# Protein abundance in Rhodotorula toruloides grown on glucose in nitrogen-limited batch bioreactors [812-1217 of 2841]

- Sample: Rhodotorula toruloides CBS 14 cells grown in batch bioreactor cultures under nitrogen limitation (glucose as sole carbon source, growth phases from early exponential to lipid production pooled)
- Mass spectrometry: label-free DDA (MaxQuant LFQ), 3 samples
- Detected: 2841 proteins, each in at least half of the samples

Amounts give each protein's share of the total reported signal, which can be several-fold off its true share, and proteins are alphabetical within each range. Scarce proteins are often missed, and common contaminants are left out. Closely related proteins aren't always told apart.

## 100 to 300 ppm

| Gene | Description |
| --- | --- |
| BNA1 | 3-hydroxyanthranilate 3,4-dioxygenase |
| RHTO_00062 | H/ACA ribonucleoprotein complex subunit |
| RHTO_00070 | Ubiquinol-cytochrome c reductase complex 17 kd protein |
| RHTO_00113 | Urea transporter |
| RHTO_00148 | Iron permease FTR1 |
| RHTO_00176 | Paired amphipathic helix protein Sin3a |
| RHTO_00181 | RAS small monomeric GTPase |
| RHTO_00191 | Thioredoxin-like protein 5 |
| RHTO_00202 | 4-aminobutyrate aminotransferase |
| RHTO_00236 | UDP-glucose:glycoprotein glucosyltransferase |
| RHTO_00249 | Proteasome subunit beta |
| RHTO_00300 | Peroxisomal 3-ketoacyl-CoA thiolase |
| RHTO_00357 | CRAL/TRIO domain-containing protein |
| RHTO_00370 | Wos2 protein |
| RHTO_00409 | DUF1690 domain protein |
| RHTO_00418 | DNA-directed RNA polymerase subunit |
| RHTO_00443 | Thioredoxin |
| RHTO_00447 | 5'-3' exoribonuclease 1 |
| RHTO_00500 | asparaginase |
| RHTO_00502 | Aspartic-type endopeptidase |
| RHTO_00506 | Translation initiation factor eIF2B subunit epsilon |
| RHTO_00534 | Succinate dehydrogenase (Ubiquinone) cytochrome b subunit |
| RHTO_00535 | Ribosomal protein S35, mitochondrial protein |
| RHTO_00664 | GTP binding protein |
| RHTO_00731 | dTDP-4-dehydrorhamnose reductase |
| RHTO_00760 | U4/U6 small nuclear ribonucleoprotein PRP4 |
| RHTO_00771 | Quinone oxidoreductase |
| RHTO_00790 | rRNA adenine N(6)-methyltransferase |
| RHTO_00822 | Protein of pyridoxal phosphate phosphatase-related family |
| RHTO_00950 | Protein of carbohydrate kinase, FGGY type family |
| RHTO_01039 | Mitochondrial ribosomal protein subunit L28 |
| RHTO_01114 | Diamine N-acetyltransferase |
| RHTO_01136 | Tyrosine aminotransferase |
| RHTO_01199 | Zinc finger, CCHC-type protein |
| RHTO_01200 | Stomatin family protein |
| RHTO_01267 | Large ribosomal subunit protein mL43 |
| RHTO_01307 | MFS transporter, siderophore-iron:H+ symporter |
| RHTO_01311 | hydroxyacid-oxoacid transhydrogenase |
| RHTO_01354 | Carnitine acyl carnitine carrier, mitochondrial |
| RHTO_01378 | Laccase |
| RHTO_01390 | S1/P1 nuclease |
| RHTO_01443 | Peptide alpha-N-acetyltransferase |
| RHTO_01496 | AP-1 complex subunit gamma |
| RHTO_01498 | cystathionine gamma-lyase |
| RHTO_01512 | Arylalkylamine N-acetyltransferase |
| RHTO_01639 | Phosphoacetylglucosamine mutase |
| RHTO_01640 | NADH:ubiquinone oxidoreductase 12kD subunit |
| RHTO_01654 | Aldehyde Dehydrogenase |
| RHTO_01717 | Translation initiation factor eIF2B subunit gamma |
| RHTO_01759 | Large ribosomal subunit protein mL46 |
| RHTO_01805 | Large ribosomal subunit protein mL44 |
| RHTO_01850 | G2/M transition checkpoint protein Sum2 |
| RHTO_01860 | General negative regulator of transcription subunit 1 |
| RHTO_01882 | Amino acid transporter |
| RHTO_01889 | Epidermal growth factor receptor substrate 15 |
| RHTO_02070 | NADH dehydrogenase (Ubiquinone) Fe-S protein 7 |
| RHTO_02077 | Imidazoleglycerol-phosphate dehydratase |
| RHTO_02088 | Mitochondrial large ribosomal subunit YmL35 |
| RHTO_02090 | mRNA export factor |
| RHTO_02122 | Cystathionine beta-lyase |
| RHTO_02149 | V-type proton ATPase subunit G |
| RHTO_02163 | Arp2/3 complex 41 kDa subunit |
| RHTO_02221 | Uncharacterized protein |
| RHTO_02250 | Pre-mRNA-splicing factor CLF1 |
| RHTO_02409 | Subtilisin-like protease |
| RHTO_02421 | Proteasome subunit beta |
| RHTO_02427 | Subtilisin-like protease |
| RHTO_02449 | RhoA GTPase effector DIA/Diaphanous |
| RHTO_02473 | Transcription corepressor |
| RHTO_02512 | ADP-ribose pyrophosphatase |
| RHTO_02551 | Glutaredoxin 3 |
| RHTO_02553 | Egghead protein (Zeste-white 4 protein), glycosyltransferase family 2 protein |
| RHTO_02580 | NADH-ubiquinone oxidoreductase 9.5 kDa subunit |
| RHTO_02583 | ABC transporter |
| RHTO_02600 | Nuclear polyadenylated RNA-binding protein Nab2 |
| RHTO_02744 | Large ribosomal subunit protein uL3m |
| RHTO_02755 | GDSL Lipase/Acylhydrolase family protein |
| RHTO_02776 | Calcium-transporting ATPase |
| RHTO_02808 | Glycine cleavage system H protein |
| RHTO_02842 | MICOS complex subunit MIC12 |
| RHTO_02848 | acetyl-CoA C-acyltransferase |
| RHTO_02851 | Complex III subunit 9 |
| RHTO_02933 | V-type proton ATPase subunit a |
| RHTO_02999 | Mitochondrial zinc maintenance protein 1, mitochondrial |
| RHTO_03045 | Phospholipase A-2-activating protein |
| RHTO_03047 | Fumarylacetoacetate hydrolase family protein |
| RHTO_03057 | Glutathione S-transferase |
| RHTO_03066 | non-specific serine/threonine protein kinase |
| RHTO_03068 | Rsm24p |
| RHTO_03105 | Methylenetetrahydrofolate reductase (NADPH) |
| RHTO_03144 | Activator of Hsp90 ATPase, N-terminal domain containing protein |
| RHTO_03269 | Protein mago nashi |
| RHTO_03271 | Microtubule associated protein |
| RHTO_03322 | Protein of heat shock protein Hsp70 family |
| RHTO_03374 | U3 small nucleolar RNA-associated protein 10 |
| RHTO_03432 | ATP-dependent RNA helicase A |
| RHTO_03469 | Mitochondrial inner membrane translocase complex, subunit Tim17/22 |
| RHTO_03588 | NADH dehydrogenase [ubiquinone] 1 beta subcomplex subunit 7 |
| RHTO_03600 | Mitochondrial metallochaperone Sco1 |
| RHTO_03603 | Peroxisomal biogenesis factor 11 |
| RHTO_03619 | Mitochondrial import inner membrane translocase subunit |
| RHTO_03626 | Small GTPase |
| RHTO_03864 | amidase |
| RHTO_03869 | Nucleoside-diphosphate-sugar epimerases-like protein |
| RHTO_03911 | Delta-9 fatty acid desaturase |
| RHTO_03923 | Glutathione S-transferase |
| RHTO_04115 | Transformer-2 protein |
| RHTO_04163 | V-type proton ATPase subunit C |
| RHTO_04210 | Saccharolysin |
| RHTO_04229 | 6,7-dimethyl-8-ribityllumazine synthase |
| RHTO_04247 | Serine/arginine repetitive matrix protein 2 |
| RHTO_04293 | protein disulfide-isomerase |
| RHTO_04305 | V-type proton ATPase subunit |
| RHTO_04334 | NADH dehydrogenase [ubiquinone] iron-sulfur protein 5 |
| RHTO_04355 | Glutamate carboxypeptidase II |
| RHTO_04419 | Pyrroline-5-carboxylate reductase |
| RHTO_04450 | Delta-aminolevulinic acid dehydratase |
| RHTO_04461 | Probable acetate kinase |
| RHTO_04502 | Nuclear pore complex protein Nup205 |
| RHTO_04513 | Mitochondrial aspartate-glutamate transporter AGC1 |
| RHTO_04549 | Translation initiation factor eIF-1 |
| RHTO_04570 | Mitochondrial import inner membrane translocase subunit TIM23 |
| RHTO_04595 | Proteophosphoglycan ppg1 |
| RHTO_04689 | Small nuclear ribonucleoprotein G |
| RHTO_04750 | Vacuolar protein sorting-associated protein VPS13 |
| RHTO_04831 | Zinc-binding oxidoreductase ToxD |
| RHTO_04903 | Riboflavin synthase |
| RHTO_04912 | Mitochondrial genome maintenance protein MGM101 |
| RHTO_04946 | NADH-ubiquinone oxidoreductase |
| RHTO_04947 | Yst0336-like domain protein |
| RHTO_05002 | CCAAT-box-binding transcription factor |
| RHTO_05019 | Alpha/beta hydrolase |
| RHTO_05035 | 60S ribosomal protein l43 |
| RHTO_05036 | Phosphoglycerate mutase |
| RHTO_05140 | Glycosyltransferase family 69 protein |
| RHTO_05159 | Threonine aldolase |
| RHTO_05160 | Arginase |
| RHTO_05176 | C-3 sterol dehydrogenase |
| RHTO_05197 | Dihydroorotate dehydrogenase (quinone), mitochondrial |
| RHTO_05283 | NADH dehydrogenase [ubiquinone] 1 alpha subcomplex subunit 1 |
| RHTO_05290 | Mitochondrial hypoxia induced protein domain protein |
| RHTO_05312 | Nucleolar GTP-binding protein |
| RHTO_05314 | Serine-arginine protein 55, RNA binding protein |
| RHTO_05343 | Oxysterol binding protein |
| RHTO_05407 | Probable enoyl-CoA hydratase, mitochondrial |
| RHTO_05458 | Dienelactone hydrolase family protein |
| RHTO_05520 | 3-hydroxyacyl-CoA dehydrogenase |
| RHTO_05534 | 3,4-dihydroxy-2-butanone 4-phosphate synthase |
| RHTO_05640 | Inositol-1-monophosphatase |
| RHTO_05756 | 50S ribosomal protein l17 |
| RHTO_05874 | Nuclear cap-binding protein subunit 1 |
| RHTO_05882 | Pol II transcription elongation factor |
| RHTO_05895 | Ubiquitin carboxyl-terminal hydrolase |
| RHTO_05908 | Deoxyuridine 5'-triphosphate nucleotidohydrolase |
| RHTO_05969 | Chromo domain containing protein |
| RHTO_05999 | Sidoreflexin |
| RHTO_06008 | DNA-binding SAP domain containing protein |
| RHTO_06080 | MFS monosaccharide transporter |
| RHTO_06184 | Conjugated polyketone reductase C1 |
| RHTO_06216 | Uridylate kinase |
| RHTO_06227 | Actin-related protein 2/3 complex subunit 4 |
| RHTO_06270 | Serine/threonine-protein phosphatase |
| RHTO_06288 | ABC metal ion transporter, putative |
| RHTO_06386 | NADH-ubiquinone oxidoreductase |
| RHTO_06453 | Nuclear pore protein |
| RHTO_06481 | Casein kinase II subunit alpha |
| RHTO_06538 | Delta-12 fatty acid desaturase |
| RHTO_06589 | Cap binding protein |
| RHTO_06598 | Eukaryotic translation initiation factor 3 subunit K |
| RHTO_06698 | KH domain protein |
| RHTO_06766 | Large ribosomal subunit protein eL42 |
| RHTO_06796 | Translation Initiation factor eIF-4e |
| RHTO_06799 | Inositol hexakisphosphate and diphosphoinositol-pentakisphosphate kinase |
| RHTO_06809 | GTP cyclohydrolase 1 |
| RHTO_06817 | Sec7 guanine nucleotide exchange factor |
| RHTO_06848 | Actin-related protein Arp4p |
| RHTO_06882 | Nam9 protein, mitochondrial |
| RHTO_06917 | Glycosyltransferase family 90 protein |
| RHTO_06951 | SAM-dependent RNA methyltransferase family protein |
| RHTO_06967 | Large ribosomal subunit protein uL11m |
| RHTO_07058 | Mitochondrial intermembrane space import and assembly protein 40 |
| RHTO_07075 | NADH-ubiquinone oxidoreductase 64 kDa subunit |
| RHTO_07084 | Retinol dehydrogenase 10 |
| RHTO_07118 | 3-ketoacyl-coA thiolase peroxisomal A |
| RHTO_07125 | Aspartic proteinase |
| RHTO_07151 | Cellular nucleic acid-binding protein |
| RHTO_07185 | CBS and PB1 domain containing protein |
| RHTO_07202 | Inosine triphosphate pyrophosphatase |
| RHTO_07218 | Malic enzyme |
| RHTO_07284 | Cation-transporting ATPase 4 |
| RHTO_07286 | Ribosome assembly factor mrt4 |
| RHTO_07288 | Dynein heavy chain, cytoplasmic |
| RHTO_07345 | Citrate synthase |
| RHTO_07387 | Xylose and arabinose reductase |
| RHTO_07426 | Uncharacterized protein |
| RHTO_07427 | mannan endo-1,4-beta-mannosidase |
| RHTO_07436 | 20S proteasome subunit beta 6 |
| RHTO_07439 | Cullin-1 |
| RHTO_07480 | Phosphoenolpyruvate carboxykinase (ATP) |
| RHTO_07496 | Splicing factor U2AF 65 kDa subunit |
| RHTO_07606 | Organic hydroperoxide resistance protein |
| RHTO_07641 | Leukotriene-A4 hydrolase |
| RHTO_07695 | Hit-like protein involved in cell-cycle regulation |
| RHTO_07704 | Transformation/transcription domain-associated protein |
| RHTO_07717 | cysteine--tRNA ligase |
| RHTO_07718 | NAD-specific glutamate dehydrogenase |
| RHTO_07722 | Pre-mRNA-processing factor 6 |
| RHTO_07731 | Benzodiazepine receptor family protein |
| RHTO_07761 | Vesicular-fusion protein Sec17 |
| RHTO_07794 | Glutathione synthetase |
| RHTO_07844 | D-arabinitol dehydrogenase |
| RHTO_07869 | type I protein arginine methyltransferase |
| RHTO_07870 | Amid-like NADH oxidoreductase |
| RHTO_07925 | Mitochondrial import inner membrane translocase subunit |
| RHTO_07998 | Cytosine deaminase |
| RHTO_08030 | Aconitate hydratase, mitochondrial |
| RHTO_08044 | Uncharacterized protein |
| RHTO_08097 | aspartate kinase |
| RHTO_08140 | Mitochondrial carrier protein |
| RHTO_08141 | LSM complex subunit LSm2 |
| RHTO_08159 | non-specific serine/threonine protein kinase |

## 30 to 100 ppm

| Gene | Protein name |
| --- | --- |
| AIM41 | Altered inheritance of mitochondria protein 41 |
| LSM1 | U6 snRNA-associated Sm-like protein LSm1 |
| LSM3 | LSM complex subunit LSM3 |
| NOP7 | Pescadillo homolog |
| RHTO_00092 | Protein phosphatase 1 regulatory subunit 7 |
| RHTO_00125 | Small subunit ribosomal protein S17 |
| RHTO_00200 | Complex 1 LYR protein domain-containing protein |
| RHTO_00216 | H/ACA ribonucleoprotein complex subunit NOP10 |
| RHTO_00226 | Trehalase |
| RHTO_00386 | Ankyrin repeat protein |
| RHTO_00398 | Amino acid transmembrane transporter |
| RHTO_00401 | Glutamine synthetase |
| RHTO_00463 | NAD(P)H-hydrate epimerase |
| RHTO_00551 | 1-(5-phosphoribosyl)-5-[(5-phosphoribosylamino)methylideneamino] imidazole-4-carboxamide isomerase |
| RHTO_00573 | RNA binding protein |
| RHTO_00574 | CDP-diacylglycerol--serine O-phosphatidyltransferase |
| RHTO_00602 | Aldo-keto reductase |
| RHTO_00641 | Aldo/keto reductase |
| RHTO_00659 | Protein tyrosine phosphatase |
| RHTO_00671 | Cyclin-dependent kinase 1 |
| RHTO_00677 | Cell cycle arrest protein BUB3 |
| RHTO_00685 | enoyl-[acyl-carrier-protein] reductase |
| RHTO_00758 | Large ribosomal subunit protein bL21m |
| RHTO_00810 | AMP deaminase |
| RHTO_00815 | Cystathionine gamma-synthase |
| RHTO_01072 | 30S ribosomal protein s12 |
| RHTO_01157 | Synaptobrevin homolog YKT6 |
| RHTO_01175 | Glyoxal oxidase |
| RHTO_01202 | WD repeat protein, Prp8 binding protein |
| RHTO_01243 | Dna-directed rna polymerase i subunit rpa43 |
| RHTO_01251 | ATP-dependent RNA helicase |
| RHTO_01308 | Carbohydrate esterase family 9 protein |
| RHTO_01314 | Histone deacetylase complex subunit SAP18 |
| RHTO_01376 | Vesicle-associated membrane protein 4, synaptobrevin |
| RHTO_01398 | Ribosome assembly protein Noc2 |
| RHTO_01419 | Uncharacterized protein |
| RHTO_01501 | Ubiquitin-activating enzyme E1-like |
| RHTO_01502 | NEDD8-activating enzyme E1 regulatory subunit |
| RHTO_01506 | ATP-dependent rna helicase dob1 |
| RHTO_01550 | Complex I intermediate-associated protein CIA30 |
| RHTO_01587 | Phosphatidylserine decarboxylase |
| RHTO_01603 | Vacuolar transporter chaperone complex subunit 4 |
| RHTO_01690 | Aminocarboxymuconate-semialdehyde decarboxylase |
| RHTO_01699 | NCS2 allantoate transporter |
| RHTO_01713 | L-arabinokinase |
| RHTO_01725 | Alcohol dehydrogenase |
| RHTO_01749 | Methyltransferase type 11 |
| RHTO_01784 | 3-hydroxyisobutyrate dehydrogenase |
| RHTO_01853 | Endonuclease |
| RHTO_01923 | MFS transporter, sugar transporter |
| RHTO_02002 | Paf1 family protein |
| RHTO_02013 | Homoserine kinase |
| RHTO_02087 | Splicing factor 3A subunit 1 |
| RHTO_02108 | Protein of uncharacterized protein family UPF0662 |
| RHTO_02152 | Protein transport protein SEC24 |
| RHTO_02159 | Protein-serine/threonine kinase |
| RHTO_02277 | Protein phosphatase PP2A regulatory subunit B |
| RHTO_02406 | General negative regulator of transcription subunit |
| RHTO_02465 | Acyl-CoA N-acyltransferase domain protein |
| RHTO_02536 | Saccharopine dehydrogenase / Homospermidine synthase family protein |
| RHTO_02603 | cAMP-dependent protein kinase |
| RHTO_02662 | Oxo-4-hydroxy-4-carboxy-5-ureidoimidazoline decarboxylase domain-containing protein |
| RHTO_02689 | 37S ribosomal protein mrp17 |
| RHTO_02818 | fructose-2,6-bisphosphate 2-phosphatase |
| RHTO_02861 | GDSL Lipase/Acylhydrolase family protein |
| RHTO_03019 | Splicing factor 3A subunit 3 |
| RHTO_03032 | Indole-3-acetaldehyde reductase (NADPH) |
| RHTO_03038 | Replication protein A subunit |
| RHTO_03052 | UPF0057 family protein |
| RHTO_03058 | Glycerol-3-phosphate O-acyltransferase / dihydroxyacetone phosphate acyltransferase |
| RHTO_03111 | Transducin family protein/WD-40 repeat family protein |
| RHTO_03125 | 37S ribosomal protein |
| RHTO_03160 | A-pheromone processing metallopeptidase ste23 |
| RHTO_03177 | Ribosome production factor 2 homolog |
| RHTO_03291 | Uncharacterized protein |
| RHTO_03305 | AP complex subunit beta |
| RHTO_03313 | RNA-binding protein Musashi |
| RHTO_03376 | DNA-binding protein |
| RHTO_03380 | Uncharacterized protein |
| RHTO_03406 | D-lactaldehyde dehydrogenase |
| RHTO_03468 | 50S ribosomal protein l1 |
| RHTO_03470 | Zinc-binding oxidoreductase |
| RHTO_03490 | Uroporphyrinogen decarboxylase |
| RHTO_03536 | 3-carboxymuconate cyclase |
| RHTO_03578 | Ras-related C3 botulinum toxin substrate 3 |
| RHTO_03596 | Oxidoreductase,Oxoglutarate/iron-dependent oxygenase family |
| RHTO_03597 | von Willebrand domain containing protein |
| RHTO_03655 | ATPase inhibitor, mitochondrial |
| RHTO_03660 | pyridoxal 5'-phosphate synthase |
| RHTO_03663 | 50S ribosomal protein L10 |
| RHTO_03696 | Small subunit ribosomal protein S16 |
| RHTO_03743 | Anti-silencing function protein 1 |
| RHTO_03901 | Pre-mRNA-processing protein 45 |
| RHTO_03970 | 50S ribosomal protein l22 |
| RHTO_04054 | E2 ubiquitin-conjugating enzyme |
| RHTO_04166 | Phosphatidylethanolamine-binding protein PEBP |
| RHTO_04191 | Actin-related protein |
| RHTO_04260 | Uncharacterized protein |
| RHTO_04309 | Aminotransferase, class V/Cysteine desulfurase |
| RHTO_04357 | U4/U6 snRNA-associated-splicing factor PRP24 |
| RHTO_04388 | Transcription elongation factor Spt6 |
| RHTO_04425 | Aldehyde dehydrogenase, mitochondrial |
| RHTO_04481 | 30S ribosomal protein s10 |
| RHTO_04504 | GPI ethanolamine phosphate transferase 1 |
| RHTO_04594 | Transcription elongation factor SPT5 |
| RHTO_04683 | Proteasome subunit beta |
| RHTO_04696 | Extracellular metalloproteinase |
| RHTO_04721 | Small subunit ribosomal protein S2 |
| RHTO_04769 | Large ribosomal subunit protein uL23m |
| RHTO_04820 | Protein HGH1 homolog |
| RHTO_04821 | Glyoxalase/bleomycin resistance protein/dioxygenase |
| RHTO_04904 | Large ribosomal subunit protein uL4m |
| RHTO_04926 | Small ribosomal subunit protein mS23 |
| RHTO_04931 | DNA-directed RNA polymerase subunit beta |
| RHTO_04957 | Long-chain acyl-CoA synthetase |
| RHTO_04987 | Calcium-binding protein NCS-1 |
| RHTO_05077 | M protein repeat protein |
| RHTO_05174 | Tricalbin |
| RHTO_05193 | NADH dehydrogenase [ubiquinone] 1 beta subcomplex subunit 11, mitochondrial |
| RHTO_05201 | ubiquitinyl hydrolase 1 |
| RHTO_05266 | DnaJ family protein |
| RHTO_05296 | NADH dehydrogenase [ubiquinone] 1 alpha subcomplex subunit 13 |
| RHTO_05344 | glucan 1,4-alpha-glucosidase |
| RHTO_05471 | MFS transporter, drug:H+ antiporter |
| RHTO_05478 | NMT1/THI5-like domain containing protein |
| RHTO_05498 | Exportin-T |
| RHTO_05516 | Urease |
| RHTO_05523 | C-signal |
| RHTO_05562 | Very-long-chain 3-oxoacyl-CoA reductase |
| RHTO_05584 | Nuclear pore complex protein Nup160 |
| RHTO_05680 | Aldehyde dehydrogenase |
| RHTO_05723 | Translation protein SH3-like domain protein |
| RHTO_05726 | Ser/Thr protein phosphatase family protein |
| RHTO_05785 | RNA helicase |
| RHTO_05808 | C6 transcription factor |
| RHTO_05827 | Nucleolar protein 12 |
| RHTO_05832 | Serine/threonine-protein kinase TOR |
| RHTO_05872 | peptidylprolyl isomerase |
| RHTO_05892 | Uncharacterized protein |
| RHTO_06037 | Protein of GFA famliy |
| RHTO_06069 | Peptidyl-prolyl cis-trans isomerase |
| RHTO_06103 | tRNA (M2G10) methyltransferase complex |
| RHTO_06228 | 30S ribosomal protein s9 |
| RHTO_06301 | U3 small nucleolar RNA-associated protein 13 |
| RHTO_06335 | Branchpoint-bridging protein |
| RHTO_06350 | Translation initiation factor IF-2 |
| RHTO_06384 | peptidylprolyl isomerase |
| RHTO_06420 | RNA polymerase II accessory factor, Cdc73 family protein |
| RHTO_06452 | uracil phosphoribosyltransferase |
| RHTO_06458 | Endoplasmic reticulum protein |
| RHTO_06473 | Nuclear pore complex protein Nup155 |
| RHTO_06480 | Rhodocoxin reductase |
| RHTO_06595 | Serine/threonine-protein phosphatase |
| RHTO_06728 | 60S ribosome subunit biogenesis protein NIP7 |
| RHTO_06802 | Salicylate hydroxylase |
| RHTO_06826 | Uncharacterized protein |
| RHTO_06834 | serine C-palmitoyltransferase |
| RHTO_06840 | histidine kinase |
| RHTO_07034 | Aromatic amino acid aminotransferase I |
| RHTO_07046 | Capsular associated protein |
| RHTO_07164 | mRNA transport regulator (Mtr10) |
| RHTO_07177 | Large ribosomal subunit protein mL49 |
| RHTO_07235 | Phytanoyl-CoA dioxygenase family protein |
| RHTO_07244 | Mitochondrial small subunit ribosomal protein S28 |
| RHTO_07254 | RNA helicase |
| RHTO_07311 | Nuclear GTP-binding protein |
| RHTO_07374 | 30S ribosomal protein s13 |
| RHTO_07451 | Peroxidase |
| RHTO_07458 | 26S proteasome complex ubiquitin receptor, subunit Rpn13 |
| RHTO_07466 | Flap endonuclease 1 |
| RHTO_07483 | thymidylate synthase |
| RHTO_07523 | Urease accessory protein ureg |
| RHTO_07576 | Uncharacterized protein |
| RHTO_07663 | Glyoxylate reductase |
| RHTO_07763 | Anthranilate phosphoribosyltransferase |
| RHTO_07765 | Protein of Arf GTPase activating protein family |
| RHTO_07777 | BRO domain-containing protein 1 |
| RHTO_07786 | Proteophosphoglycan ppg4 |
| RHTO_07901 | asparaginase |
| RHTO_07984 | pyridoxal kinase |
| RHTO_08019 | Bromodomain-containing factor 1 |
| RHTO_08063 | chitin deacetylase |
| RHTO_08104 | BAR adaptor protein |
| RHTO_08129 | Taurine dioxygenase |
| YTM1 | Ribosome biogenesis protein YTM1 |